Library-matched small molecules in blood plasma from patients with Staphylococcus aureus infection

Blood plasma was collected from human patients with Staphylococcus aureus infection as part of a search for infection biomarkers. It was profiled by untargeted liquid chromatography with tandem mass spectrometry, and compounds were named by matching their fragmentation spectra to reference libraries. Such matches cover only a small part of what plasma contains, and drugs given in hospital are expected alongside endogenous metabolites.

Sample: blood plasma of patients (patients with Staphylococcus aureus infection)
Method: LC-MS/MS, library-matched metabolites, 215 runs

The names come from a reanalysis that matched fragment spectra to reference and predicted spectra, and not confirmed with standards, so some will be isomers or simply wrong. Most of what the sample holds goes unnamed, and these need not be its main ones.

molecule	runs_seen_in
Tryptophan	179/215
Tyrosine	118/215
Phenylacetylglutamine	72/215
Piperine	69/215
Glycocholic acid	61/215
Pantoprazole sulfide	41/215
Phenylalanine	38/215
Acetaminophen	36/215
Ondansetron	36/215
Gabapentin	29/215
Trazodone	23/215
Cortisol	22/215
Glycerophosphocholine	21/215
Indolelactic acid	17/215
Losartan carboxylic acid	15/215
2-Hydroxyibuprofen	13/215
N6-Succinyladenosine	13/215
N6-Threonylcarbamoyladenosine	13/215
Ufiprazole	13/215
Midazolam	11/215

Many matches are medicines or their breakdown products typical of hospital care, including pantoprazole sulfide, ondansetron, acetaminophen, gabapentin, trazodone, midazolam, losartan carboxylic acid and 2-hydroxyibuprofen. Endogenous compounds include the aromatic amino acids, cortisol, the conjugated bile acid glycocholic acid and phenylacetylglutamine, which the host makes from phenylacetate produced by gut bacteria. Piperine most likely comes from black pepper in the diet.